PNLIP – Pancreatic triacylglycerol lipase, Sus scrofa

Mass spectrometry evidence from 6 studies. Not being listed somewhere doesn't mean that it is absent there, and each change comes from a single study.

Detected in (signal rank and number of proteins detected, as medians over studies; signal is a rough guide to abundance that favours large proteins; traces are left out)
proximal colon | #240 of 3500 (1 study)
feces (microbial community with Sus scrofa domesticus) | #77 of 160 (1 study)
cecum | #370 of 3500 (1 study)
ileal contents | #110 of 270 (1 study)
pancreas | #630 of 6500 (2 studies, 13 to 1200)
anterior pituitary cells | #980 of 6400 (1 study)
distal colon | #790 of 3200 (1 study)